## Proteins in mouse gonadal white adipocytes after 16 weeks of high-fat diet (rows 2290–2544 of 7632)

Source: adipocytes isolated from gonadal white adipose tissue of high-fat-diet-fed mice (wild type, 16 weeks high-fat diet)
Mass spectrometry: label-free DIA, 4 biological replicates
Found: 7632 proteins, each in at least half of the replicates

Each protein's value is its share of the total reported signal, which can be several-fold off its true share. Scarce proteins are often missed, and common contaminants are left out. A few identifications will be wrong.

Gene,Description,Share (ppm)
Birc6,Dual E2 ubiquitin-conjugating enzyme/E3 ubiquitin-protein ligase BIRC6,45
Tpsb2,Tryptase beta-2,45
Fmo5,Flavin-containing monooxygenase 5,45
Cd48,CD48 antigen,45
Slc15a4,Solute carrier family 15 member 4,45
Plekhf2,Pleckstrin homology domain-containing family F member 2,45
Rap1gds1,Rap1 GTPase-GDP dissociation stimulator 1,45
Abhd4,(Lyso)-N-acylphosphatidylethanolamine lipase,45
Lsm6,U6 snRNA-associated Sm-like protein LSm6,45
Smarca5,SWI/SNF-related matrix-associated actin-dependent regulator of chromatin subfamily A member 5,45
Gpd1l,Glycerol-3-phosphate dehydrogenase 1-like protein,45
Spns1,Protein spinster homolog 1,45
Nudt19,Acyl-coenzyme A diphosphatase NUDT19,45
Snrnp200,U5 small nuclear ribonucleoprotein 200 kDa helicase,45
Cutc,Copper homeostasis protein cutC homolog,45
Myo1d,Unconventional myosin-Id,45
Folh1,Glutamate carboxypeptidase 2,45
Sdcbp,Syntenin-1,45
Coasy,Bifunctional coenzyme A synthase,45
Pex12,Peroxisome assembly protein 12,45
Aif1,Allograft inflammatory factor 1,45
Rasa1,Ras GTPase-activating protein 1,44
Me2,"NAD-dependent malic enzyme, mitochondrial",44
Vps39,Vam6/Vps39-like protein,44
Parvb,Beta-parvin,44
Pts,6-pyruvoyl tetrahydrobiopterin synthase,44
Tmem65,Transmembrane protein 65,44
Dctn6,Dynactin subunit 6,44
Serinc1,Serine incorporator 1,44
Reps1,RalBP1-associated Eps domain-containing protein 1,44
Vps36,Vacuolar protein-sorting-associated protein 36,44
Sae1,SUMO-activating enzyme subunit 1,44
Smap1,Stromal membrane-associated protein 1,44
Ube2z,Ubiquitin-conjugating enzyme E2 Z,44
Exoc3,Exocyst complex component 3,44
Tpte,Transmembrane phosphatase with tensin homology,44
Mark2,Serine/threonine-protein kinase MARK2,44
H2-Eb1,"H-2 class II histocompatibility antigen, I-A beta chain",44
Vnn1,Pantetheinase,44
Ptrh2,"Peptidyl-tRNA hydrolase 2, mitochondrial",44
Gas7,Growth arrest-specific protein 7,44
Agpat1,1-acyl-sn-glycerol-3-phosphate acyltransferase alpha,44
Memo1,Protein MEMO1,44
Dpysl3,Dihydropyrimidinase-related protein 3,44
Cops8,COP9 signalosome complex subunit 8,44
Nras,GTPase NRas,44
Scly,Selenocysteine lyase,44
Tes,Testin,43
C1qa,Complement C1q subcomponent subunit A,43
Opa1,"Dynamin-like GTPase OPA1, mitochondrial",43
Ubl5,Ubiquitin-like protein 5,43
Mtx2,Metaxin-2,43
Inppl1,"Phosphatidylinositol 3,4,5-trisphosphate 5-phosphatase 2",43
Pnkd,Probable thioesterase PNKD,43
Ibtk,Inhibitor of Bruton tyrosine kinase,43
Unc93b1,Protein unc-93 homolog B1,43
Sirt2,NAD-dependent protein deacetylase sirtuin-2,43
Slc9a6,Sodium/hydrogen exchanger 6,43
Osbp,Oxysterol-binding protein 1,43
Ubr4,E3 ubiquitin-protein ligase UBR4,43
Hacl1,2-hydroxyacyl-CoA lyase 1,43
Arl3,ADP-ribosylation factor-like protein 3,43
Pofut1,GDP-fucose protein O-fucosyltransferase 1,43
Tmx2,Thioredoxin-related transmembrane protein 2,43
Tmx4,Thioredoxin-related transmembrane protein 4,43
Evi2b,Protein EVI2B,43
Degs1,Sphingolipid delta(4)-desaturase DES1,43
Sympk,Symplekin,43
Wnk1,Serine/threonine-protein kinase WNK1,43
Dock1,Dedicator of cytokinesis protein 1,43
Comtd1,Catechol O-methyltransferase domain-containing protein 1,43
Mmgt1,ER membrane protein complex subunit 5,43
Naa50,N-alpha-acetyltransferase 50,43
Icam2,Intercellular adhesion molecule 2,43
Poglut2,Protein O-glucosyltransferase 2,43
S100a1,Protein S100-A1,43
Ubap2l,Ubiquitin-associated protein 2-like,43
Apip,Methylthioribulose-1-phosphate dehydratase,43
Mcts1,Malignant T-cell-amplified sequence 1,43
Prune1,Exopolyphosphatase PRUNE1,43
Tbl2,Transducin beta-like protein 2,43
Slc35f6,Solute carrier family 35 member F6,43
Cfb,Complement factor B,43
Fmo2,Dimethylaniline monooxygenase [N-oxide-forming] 2,43
Podxl,Podocalyxin,43
Nup133,Nuclear pore complex protein Nup133,43
Cul5,Cullin-5,42
Sntb2,Beta-2-syntrophin,42
Ppfibp1,Liprin-beta-1,42
Nudt5,ADP-sugar pyrophosphatase,42
Bola1,BolA-like protein 1,42
Gapvd1,GTPase-activating protein and VPS9 domain-containing protein 1,42
Hsd17b7,3-keto-steroid reductase/17-beta-hydroxysteroid dehydrogenase 7,42
Col15a1,Collagen alpha-1(XV) chain,42
Extl3,Exostosin-like 3,42
Ehbp1l1,EH domain-binding protein 1-like protein 1,42
Sephs1,"Selenide, water dikinase 1",42
Eepd1,Endonuclease/exonuclease/phosphatase family domain-containing protein 1,42
Pcbd1,Pterin-4-alpha-carbinolamine dehydratase,42
Plod1,"Procollagen-lysine,2-oxoglutarate 5-dioxygenase 1",42
Mrc2,C-type mannose receptor 2,42
G3bp2,Ras GTPase-activating protein-binding protein 2,42
Reep6,Receptor expression-enhancing protein 6,42
Usp38,Ubiquitin carboxyl-terminal hydrolase 38,42
Pafah1b3,Platelet-activating factor acetylhydrolase IB subunit alpha1,42
Rbmxl1,"RNA binding motif protein, X-linked-like-1",42
Bche,Cholinesterase,42
Prkcb,Protein kinase C beta type,42
Mtnd4,NADH-ubiquinone oxidoreductase chain 4,42
Slc38a10,Solute carrier family 38 member 10,42
Btk,Tyrosine-protein kinase BTK,42
Stk10,Serine/threonine-protein kinase 10,42
Fdx2,"Ferredoxin-2, mitochondrial",42
Slc6a13,Sodium- and chloride-dependent GABA transporter 2,42
Rras2,Ras-related protein R-Ras2,42
Eif6,Eukaryotic translation initiation factor 6,42
Txn2,"Thioredoxin, mitochondrial",42
Eppk1,Epiplakin,42
Erbin,Erbin,42
Supt16h,FACT complex subunit SPT16,42
Ap3s1,AP-3 complex subunit sigma-1,42
Baz1b,Tyrosine-protein kinase BAZ1B,42
Itpr2,"Inositol 1,4,5-trisphosphate-gated calcium channel ITPR2",41
Pnpla8,Calcium-independent phospholipase A2-gamma,41
Tjp1,Tight junction protein 1,41
Pgap1,GPI inositol-deacylase,41
Inpp5d,"Phosphatidylinositol 3,4,5-trisphosphate 5-phosphatase 1",41
Hccs,Holocytochrome c-type synthase,41
Rbm25,RNA-binding protein 25,41
Adrm1,Proteasomal ubiquitin receptor ADRM1,41
Dnajc19,Mitochondrial import inner membrane translocase subunit TIM14,41
Txndc9,Thioredoxin domain-containing protein 9,41
Gfpt1,Glutamine--fructose-6-phosphate aminotransferase [isomerizing] 1,41
Thop1,Thimet oligopeptidase,41
Bpnt1,"3'(2'),5'-bisphosphate nucleotidase 1",41
Adi1,Acireductone dioxygenase,41
Tspan15,Tetraspanin-15,41
Kcnab2,Voltage-gated potassium channel subunit beta-2,41
Cd2ap,CD2-associated protein,41
Plec,Plectin,41
Huwe1,E3 ubiquitin-protein ligase HUWE1,41
Nos3,Nitric oxide synthase 3,41
Acbd5,Acyl-CoA-binding domain-containing protein 5,41
Lnpk,Endoplasmic reticulum junction formation protein lunapark,41
Cdc5l,Cell division cycle 5-like protein,41
Uba3,NEDD8-activating enzyme E1 catalytic subunit,41
Czib,CXXC motif containing zinc binding protein,41
Galm,Galactose mutarotase,41
Prkar2a,cAMP-dependent protein kinase type II-alpha regulatory subunit,41
Uba6,Ubiquitin-like modifier-activating enzyme 6,41
Stk4,Serine/threonine-protein kinase 4,41
Rab4b,Ras-related protein Rab-4B,41
Trappc5,Trafficking protein particle complex subunit 5,41
Cep55,Centrosomal protein of 55 kDa,41
Ccdc22,Coiled-coil domain-containing protein 22,41
Eng,Endoglin,40
Fahd2a,"Oxaloacetate tautomerase Fahd2a, mitochondrial",40
Dnah14,"Dynein, axonemal, heavy chain 14",40
Erlin1,Erlin-1,40
Git1,ARF GTPase-activating protein GIT1,40
Gcn1,Stalled ribosome sensor GCN1,40
Chid1,Chitinase domain-containing protein 1,40
Prkca,Protein kinase C alpha type,40
Enpp4,Bis(5'-adenosyl)-triphosphatase enpp4,40
Arhgef6,Rho guanine nucleotide exchange factor 6,40
Sf3a1,Splicing factor 3A subunit 1,40
Lemd2,LEM domain-containing protein 2,40
Supt4h1a,Transcription elongation factor SPT4-A,40
Gatd1,Glutamine amidotransferase-like class 1 domain-containing protein 1,40
Tacc1,Transforming acidic coiled-coil-containing protein 1,40
Srsf9,Serine/arginine-rich splicing factor 9,40
Adam9,Disintegrin and metalloproteinase domain-containing protein 9,40
Pik3c2g,Phosphatidylinositol 3-kinase C2 domain-containing subunit gamma,40
Tmem11,"Transmembrane protein 11, mitochondrial",40
Akap13,A-kinase anchor protein 13,40
Dph5,Diphthine methyl ester synthase,40
Hspa13,Heat shock 70 kDa protein 13,40
Q8VE95,UPF0598 protein C8orf82 homolog,40
Mmp23,Matrix metalloproteinase-23,40
Drg2,Developmentally-regulated GTP-binding protein 2,40
Ptgfrn,Prostaglandin F2 receptor negative regulator,40
Inf2,Inverted formin-2,40
Pip4p2,"Type 2 phosphatidylinositol 4,5-bisphosphate 4-phosphatase",40
Ncf1,Neutrophil cytosol factor 1,40
Fam136a,Protein FAM136A,40
Ptpn23,Tyrosine-protein phosphatase non-receptor type 23,40
Cd93,Complement component C1q receptor,40
Pfdn5,Prefoldin subunit 5,40
Ptdss2,Phosphatidylserine synthase 2,40
Tgoln1,Trans-Golgi network integral membrane protein 1,40
Serpinc1,Antithrombin-III,40
App,Amyloid-beta precursor protein,40
Hs1bp3,HCLS1-binding protein 3,40
Sardh,"Sarcosine dehydrogenase, mitochondrial",40
Snx27,Sorting nexin-27,40
Adissp,Adipose-secreted signaling protein,39
Pde2a,"cGMP-dependent 3',5'-cyclic phosphodiesterase",39
Cisd3,"CDGSH iron-sulfur domain-containing protein 3, mitochondrial",39
Myg1,MYG1 exonuclease,39
Chchd4,Mitochondrial intermembrane space import and assembly protein 40,39
Ak1,Adenylate kinase isoenzyme 1,39
Ntpcr,Cancer-related nucleoside-triphosphatase homolog,39
Bcam,Basal cell adhesion molecule,39
Abhd6,Monoacylglycerol lipase ABHD6,39
Cybc1,Cytochrome b-245 chaperone 1,39
Fdxr,"NADPH:adrenodoxin oxidoreductase, mitochondrial",39
Cbfb,Core-binding factor subunit beta,39
Cmc2,COX assembly mitochondrial protein 2 homolog,39
Cyria,CYFIP-related Rac1 interactor A,39
Vta1,Vacuolar protein sorting-associated protein VTA1 homolog,39
Sf3a3,Splicing factor 3A subunit 3,39
Lactb2,Endoribonuclease LACTB2,39
Ndc1,Nucleoporin NDC1,39
Ugdh,UDP-glucose 6-dehydrogenase,39
Cracdl,Capping protein inhibiting regulator of actin like,39
Ptdss1,Phosphatidylserine synthase 1,39
Atxn2l,Ataxin-2-like protein,39
Tsc22d1,TSC22 domain family protein 1,39
Ubac2,Ubiquitin-associated domain-containing protein 2,39
P3h1,Prolyl 3-hydroxylase 1,39
Fmr1,Fragile X messenger ribonucleoprotein 1,39
Hmbs,Porphobilinogen deaminase,39
Slc27a4,Long-chain fatty acid transport protein 4,39
Tsfm,"Elongation factor Ts, mitochondrial",39
Trim25,E3 ubiquitin/ISG15 ligase TRIM25,39
Lsm7,U6 snRNA-associated Sm-like protein LSm7,39
Nup62,Nuclear pore glycoprotein p62,39
Idi1,Isopentenyl-diphosphate Delta-isomerase 1,39
Derl2,Derlin-2,39
Mcm5,DNA replication licensing factor MCM5,39
Srsf10,Serine/arginine-rich splicing factor 10,39
Ddias,DNA damage-induced apoptosis suppressor protein,39
Gbp9,Guanylate-binding protein 9,39
Thumpd1,THUMP domain-containing protein 1,39
Rps6ka1,Ribosomal protein S6 kinase alpha-1,39
Synpo2,Synaptopodin-2,39
Abhd11,sn-1-specific diacylglycerol lipase ABHD11,39
Rbp7,Retinoid-binding protein 7,39
Slc44a1,Choline transporter-like protein 1,39
Mtnd5,NADH-ubiquinone oxidoreductase chain 5,39
Mtor,Serine/threonine-protein kinase mTOR,39
Mapre2,Microtubule-associated protein RP/EB family member 2,39
Emc10,ER membrane protein complex subunit 10,39
Mtmr12,Myotubularin-related protein 12,39
Ergic3,Endoplasmic reticulum-Golgi intermediate compartment protein 3,39
Eif3i,Eukaryotic translation initiation factor 3 subunit I,39
Decr2,"Peroxisomal 2,4-dienoyl-CoA reductase [(3E)-enoyl-CoA-producing]",39
Ssrp1,FACT complex subunit SSRP1,38
Tmbim1,Protein lifeguard 3,38
Eif4a2,Eukaryotic initiation factor 4A-II,38
P4ha1,Prolyl 4-hydroxylase subunit alpha-1,38
Pals2,Protein PALS2,38
Nck1,SH2/SH3 adapter protein Nck1,38
Ubfd1,Ubiquitin domain-containing protein UBFD1,38
Phf5a,PHD finger-like domain-containing protein 5A,38